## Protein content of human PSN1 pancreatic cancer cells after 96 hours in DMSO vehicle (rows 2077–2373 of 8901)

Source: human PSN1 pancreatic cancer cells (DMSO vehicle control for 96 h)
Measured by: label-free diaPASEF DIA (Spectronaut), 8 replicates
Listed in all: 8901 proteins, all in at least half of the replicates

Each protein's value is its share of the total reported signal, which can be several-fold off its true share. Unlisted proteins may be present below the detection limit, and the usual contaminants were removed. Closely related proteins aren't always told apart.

HNRNPLL [Q8WVV9] | 82 ppm
CSTF2 [P33240] | 82 ppm
LRRC8A [Q8IWT6] | 82 ppm
SRI [P30626] | 82 ppm
MRPL44 [Q9H9J2] | 82 ppm
ATP13A1 [Q9HD20] | 82 ppm
VAMP2 [P63027] | 82 ppm
SSR3 [Q9UNL2] | 82 ppm
ABCF3 [Q9NUQ8] | 82 ppm
REXO4 [Q9GZR2] | 82 ppm
NDUFA5 [Q16718] | 82 ppm
MRPL24 [Q96A35] | 82 ppm
SELENOI [Q9C0D9] | 82 ppm
CWC15 [Q9P013] | 82 ppm
ERLIN1 [O75477] | 82 ppm
SEPHS1 [P49903] | 82 ppm
PMVK [Q15126] | 82 ppm
GNA11 [P29992] | 82 ppm
RABGAP1 [Q9Y3P9] | 81 ppm
BRI3BP [Q8WY22] | 81 ppm
MRPS28 [Q9Y2Q9] | 81 ppm
CEBPB [P17676] | 81 ppm
RABGGTA [Q92696] | 81 ppm
GAA [P10253] | 81 ppm
YTHDF3 [Q7Z739] | 81 ppm
POLR1B [Q9H9Y6] | 81 ppm
VPS45 [Q9NRW7] | 81 ppm
NDUFV3 [P56181] | 81 ppm
TPD52 [P55327] | 81 ppm
CLASP2 [O75122] | 81 ppm
RFT1 [Q96AA3] | 81 ppm
NHERF2 [Q15599] | 81 ppm
SEL1L [Q9UBV2] | 81 ppm
ARL1 [P40616] | 81 ppm
AGO2 [Q9UKV8] | 81 ppm
SCRN1 [Q12765] | 80 ppm
DDI2 [Q5TDH0] | 80 ppm
RBX1 [P62877] | 80 ppm
PRRC1 [Q96M27] | 80 ppm
NOP9 [Q86U38] | 80 ppm
STRBP [Q96SI9] | 80 ppm
HINT2 [Q9BX68] | 80 ppm
MAP1S [Q66K74] | 80 ppm
UCK2 [Q9BZX2] | 80 ppm
NMD3 [Q96D46] | 80 ppm
ELP3 [Q9H9T3] | 80 ppm
MESD [Q14696] | 80 ppm
AHCYL1 [O43865] | 80 ppm
GRWD1 [Q9BQ67] | 80 ppm
ENAH [Q8N8S7] | 80 ppm
CFL2 [Q9Y281] | 80 ppm
ZPR1 [O75312] | 80 ppm
SYNRG [Q9UMZ2] | 80 ppm
CMAS [Q8NFW8] | 80 ppm
TWF1 [Q12792] | 79 ppm
CAMSAP1 [Q5T5Y3] | 79 ppm
FASTKD5 [Q7L8L6] | 79 ppm
PDCD4 [Q53EL6] | 79 ppm
CMSS1 [Q9BQ75] | 79 ppm
ARGLU1 [Q9NWB6] | 79 ppm
DNAJC10 [Q8IXB1] | 79 ppm
STK24 [Q9Y6E0] | 79 ppm
NKRF [A0A8I5KX72] | 79 ppm
MRPL41 [Q8IXM3] | 79 ppm
OCIAD1 [Q9NX40] | 79 ppm
PQBP1 [O60828] | 79 ppm
PWP1 [Q13610] | 79 ppm
ITPRID2 [E9PHV5] | 79 ppm
LEMD2 [Q8NC56] | 79 ppm
SEC62 [Q99442] | 79 ppm
PYM1 [Q9BRP8] | 79 ppm
USP11 [G5E9A6] | 79 ppm
ARMCX3 [Q9UH62] | 79 ppm
LAMC1 [P11047] | 79 ppm
PARN [O95453] | 78 ppm
CHP1 [Q99653] | 78 ppm
LUC7L [Q9NQ29] | 78 ppm
AP2S1 [P53680] | 78 ppm
PRPF31 [Q8WWY3] | 78 ppm
ELAC2 [Q9BQ52] | 78 ppm
SBNO1 [A3KN83] | 78 ppm
EDF1 [O60869] | 78 ppm
GATAD2A [Q86YP4] | 78 ppm
SORL1 [Q92673] | 78 ppm
IDI1 [Q13907] | 78 ppm
SUPT5H [O00267] | 78 ppm
SNX3 [O60493] | 78 ppm
PHPT1 [Q9NRX4] | 78 ppm
CHRAC1 [Q9NRG0] | 78 ppm
STK26 [Q9P289] | 78 ppm
PCYOX1 [Q9UHG3] | 78 ppm
SYNJ2 [O15056] | 78 ppm
HMOX2 [P30519] | 78 ppm
ELMO2 [Q96JJ3] | 78 ppm
GLMN [Q92990] | 77 ppm
PAAF1 [Q9BRP4] | 77 ppm
MRRF [Q96E11] | 77 ppm
DDX50 [Q9BQ39] | 77 ppm
CDS2 [O95674] | 77 ppm
PPHLN1 [Q8NEY8] | 77 ppm
NOP16 [Q9Y3C1] | 77 ppm
ASCC3 [Q8N3C0] | 77 ppm
POLR1A [O95602] | 77 ppm
TMED4 [Q7Z7H5] | 77 ppm
RFC2 [P35250] | 77 ppm
CPSF2 [Q9P2I0] | 77 ppm
GALK2 [Q01415] | 77 ppm
AAMP [Q13685] | 77 ppm
IK [Q13123] | 77 ppm
GNAQ [P50148] | 77 ppm
EIF1 [P41567] | 77 ppm
GPRC5A [Q8NFJ5] | 77 ppm
MRPL47 [Q9HD33] | 77 ppm
RRP7A [Q9Y3A4] | 77 ppm
PRKAR1A [P10644] | 77 ppm
MTHFS [P49914] | 77 ppm
CMTM6 [Q9NX76] | 77 ppm
BAZ1A [Q9NRL2] | 77 ppm
NAGK [Q9UJ70] | 77 ppm
AHCTF1 [Q8WYP5] | 76 ppm
DHX36 [Q9H2U1] | 76 ppm
PRP4K [Q13523] | 76 ppm
TERF2IP [Q9NYB0] | 76 ppm
ATL2 [Q8NHH9] | 76 ppm
FOXA2 [Q9Y261] | 76 ppm
NELFE [P18615] | 76 ppm
ERLIN2 [O94905] | 76 ppm
DSP [P15924] | 76 ppm
TYMP [P19971] | 76 ppm
WDR11 [Q9BZH6] | 76 ppm
BCAT1 [P54687] | 76 ppm
SMARCC2 [Q8TAQ2] | 76 ppm
STK10 [O94804] | 76 ppm
SLC7A1 [P30825] | 76 ppm
SH3BGRL [O75368] | 76 ppm
IAH1 [Q2TAA2] | 75 ppm
ENO2 [P09104] | 75 ppm
TIPRL [O75663] | 75 ppm
MRPS11 [P82912] | 75 ppm
DPYD [Q12882] | 75 ppm
CBX5 [P45973] | 75 ppm
RFC3 [P40938] | 75 ppm
RAB5IF [Q9BUV8] | 75 ppm
NT5C [Q8TCD5] | 75 ppm
CCDC43 [Q96MW1] | 75 ppm
NCBP2 [P52298] | 75 ppm
NDUFA8 [P51970] | 75 ppm
GNE [Q9Y223] | 75 ppm
MRPS25 [P82663] | 75 ppm
SKIC2 [Q15477] | 75 ppm
METTL1 [Q9UBP6] | 75 ppm
CASK [O14936] | 75 ppm
ZC3H11A [O75152] | 75 ppm
FXN [Q16595] | 75 ppm
CACNG6 [Q9BXT2] | 75 ppm
IFI35 [P80217] | 75 ppm
BIRC6 [A0A8V8TQB4] | 75 ppm
SNX5 [Q9Y5X3] | 75 ppm
hCG_1984214 [I3L0E3] | 74 ppm
POLR2H [P52434] | 74 ppm
EPB41L1 [Q9H4G0] | 74 ppm
PPP1R7 [Q15435] | 74 ppm
CRNKL1 [Q9BZJ0] | 74 ppm
PRKAA1 [Q13131] | 74 ppm
CREB1 [P16220] | 74 ppm
DYNC1I1 [O14576] | 74 ppm
MAOA [P21397] | 74 ppm
STRN3 [Q13033] | 74 ppm
LARP4 [Q71RC2] | 74 ppm
GHITM [Q9H3K2] | 74 ppm
EHD2 [Q9NZN4] | 74 ppm
BROX [Q5VW32] | 74 ppm
LDLR [P01130] | 74 ppm
JPT1 [Q9UK76] | 74 ppm
ATP6V0A1 [Q93050] | 74 ppm
CCDC91 [Q7Z6B0] | 74 ppm
CCDC88A [Q3V6T2] | 74 ppm
FRG1 [Q14331] | 74 ppm
MAP4K4 [O95819] | 74 ppm
PI4K2A [Q9BTU6] | 74 ppm
KDELR1 [P24390] | 74 ppm
AACS [Q86V21] | 74 ppm
SCARB2 [Q14108] | 74 ppm
GNL1 [P36915] | 74 ppm
NOB1 [Q9ULX3] | 73 ppm
YLPM1 [P49750] | 73 ppm
JMJD6 [Q6NYC1] | 73 ppm
RBMXL1 [Q96E39] | 73 ppm
POLR1C [O15160] | 73 ppm
POLR2C [P19387] | 73 ppm
MCCC1 [Q96RQ3] | 73 ppm
CCDC86 [Q9H6F5] | 73 ppm
TERF2 [Q15554] | 73 ppm
ARPC3 [O15145] | 73 ppm
DNAJC19 [Q96DA6] | 73 ppm
AKAP8 [O43823] | 73 ppm
MAP2K2 [P36507] | 73 ppm
PGP [A6NDG6] | 73 ppm
AP3M1 [Q9Y2T2] | 73 ppm
STX5 [Q13190] | 73 ppm
OCIAD2 [Q56VL3] | 72 ppm
NCK1 [P16333] | 72 ppm
DOLPP1 [Q86YN1] | 72 ppm
ARPC1A [Q92747] | 72 ppm
TAOK1 [Q7L7X3] | 72 ppm
ATOX1 [O00244] | 72 ppm
CPSF3 [Q9UKF6] | 72 ppm
CSTF1 [Q05048] | 72 ppm
ANKFY1 [Q9P2R3] | 72 ppm
MRPL20 [Q9BYC9] | 72 ppm
MRPL16 [Q9NX20] | 72 ppm
DGLUCY [Q7Z3D6] | 72 ppm
TMX3 [Q96JJ7] | 72 ppm
RAB3GAP1 [Q15042] | 72 ppm
GOLGA2 [A0A8J9BZL8] | 72 ppm
UBE2H [P62256] | 72 ppm
SMARCB1 [Q12824] | 72 ppm
DHX57 [Q6P158] | 72 ppm
RCC1L [Q96I51] | 72 ppm
GMPPA [Q96IJ6] | 72 ppm
RBM19 [Q9Y4C8] | 72 ppm
INTS13 [Q9NVM9] | 71 ppm
QSOX2 [Q6ZRP7] | 71 ppm
INTS3 [Q68E01] | 71 ppm
SQSTM1 [Q13501] | 71 ppm
ISOC1 [Q96CN7] | 71 ppm
FHOD1 [Q9Y613] | 71 ppm
SKIC3 [Q6PGP7] | 71 ppm
CORO7 [P57737] | 71 ppm
EXOC8 [Q8IYI6] | 71 ppm
WASL [O00401] | 71 ppm
PDXP [Q96GD0] | 71 ppm
TUBB6 [Q9BUF5] | 71 ppm
GON7 [Q9BXV9] | 71 ppm
MRPS5 [P82675] | 71 ppm
PEX11B [O96011] | 71 ppm
GNG4 [P50150] | 71 ppm
TUBGCP2 [Q9BSJ2] | 71 ppm
MRPL54 [Q6P161] | 71 ppm
MARK2 [Q7KZI7] | 71 ppm
MAIP1 [Q8WWC4] | 71 ppm
MRPS15 [P82914] | 71 ppm
TMEM245 [Q9H330] | 71 ppm
NELFCD [Q8IXH7] | 71 ppm
BID [P55957] | 71 ppm
F2RL3 [Q96RI0] | 71 ppm
MRPL2 [Q5T653] | 71 ppm
RBM15 [Q96T37] | 70 ppm
UTP11 [Q9Y3A2] | 70 ppm
CUL5 [Q93034] | 70 ppm
GTPBP1 [O00178] | 70 ppm
SH3PXD2B [A1X283] | 70 ppm
SPTLC2 [O15270] | 70 ppm
TAP1 [Q03518] | 70 ppm
MRPL28 [Q13084] | 70 ppm
GTF3C2 [Q8WUA4] | 70 ppm
NCDN [Q9UBB6] | 70 ppm
RAP1GDS1 [P52306] | 70 ppm
COX6B1 [P14854] | 70 ppm
PRPF40A [O75400] | 70 ppm
TMED5 [Q9Y3A6] | 70 ppm
PARVA [Q9NVD7] | 70 ppm
MRPL45 [Q9BRJ2] | 70 ppm
EPB41L2 [O43491] | 70 ppm
EMC4 [Q5J8M3] | 69 ppm
DCUN1D5 [Q9BTE7] | 69 ppm
MYO18A [Q92614] | 69 ppm
MBD3 [O95983] | 69 ppm
NDUFC2 [O95298] | 69 ppm
RBM6 [P78332] | 69 ppm
EIF4G3 [A0A0U1RQK7] | 69 ppm
RBM27 [Q9P2N5] | 69 ppm
NT5DC2 [Q9H857] | 69 ppm
NIPSNAP2 [O75323] | 69 ppm
TXNDC12 [O95881] | 69 ppm
WARS2 [Q9UGM6] | 69 ppm
ADAMTSL4 [Q6UY14] | 69 ppm
LSM6 [P62312] | 69 ppm
ATAD3A [Q9NVI7] | 69 ppm
METAP1 [P53582] | 69 ppm
SPRY4 [Q9C004] | 69 ppm
RAP1A [P62834] | 69 ppm
HMBS [P08397] | 69 ppm
ADAM10 [O14672] | 69 ppm
CAMK2G [Q13555] | 69 ppm
LUZP1 [Q86V48] | 69 ppm
NAA10 [P41227] | 69 ppm
FUT8 [Q9BYC5] | 68 ppm
ADI1 [Q9BV57] | 68 ppm
COG5 [Q9UP83] | 68 ppm
CNOT9 [Q92600] | 68 ppm
COPS8 [Q99627] | 68 ppm
DNAJC5 [Q9H3Z4] | 68 ppm
RFC5 [P40937] | 68 ppm
MRPL48 [Q96GC5] | 68 ppm
ARPIN [Q7Z6K5] | 68 ppm
PDP1 [Q9P0J1] | 68 ppm